Annexin (ZEAMMB73_Zm00001d018090) in Zea mays [A0A1D6HKP7]

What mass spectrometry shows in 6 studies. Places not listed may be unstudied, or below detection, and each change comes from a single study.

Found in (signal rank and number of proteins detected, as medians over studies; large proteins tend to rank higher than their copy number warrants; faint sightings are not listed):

• root	#280 of 1600 (2 studies, 83 to 470)
• callus	#260 of 1400 (1 study)
• root (Zea mays with Herbaspirillum seropedicae)	#260 of 1000 (1 study)
• leaf	#880 of 1700 (1 study)

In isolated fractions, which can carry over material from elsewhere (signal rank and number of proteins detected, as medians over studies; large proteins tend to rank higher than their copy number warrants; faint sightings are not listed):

• leaf, depleted of abundant proteins	#410 of 2100 (1 study)

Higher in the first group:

• callus induced from immature embryo (one month) vs immature embryo [callus induced in culture from immature zygotic embryos of maize Tuxpeño VS-535 vs immature zygotic embryos of maize Tuxpeño VS-535]: 9.9× (n=3)
• callus induced from mature embryo (one month) vs mature embryo [callus induced in culture from mature zygotic embryos of maize Tuxpeño VS-535 vs mature zygotic embryos of maize Tuxpeño VS-535]: 12× (n=3)
• drought (10 days) vs well-watered, in inbred B73 [RuBisCO-depleted leaf extracts of maize inbred B73]: 2.9× (n=3)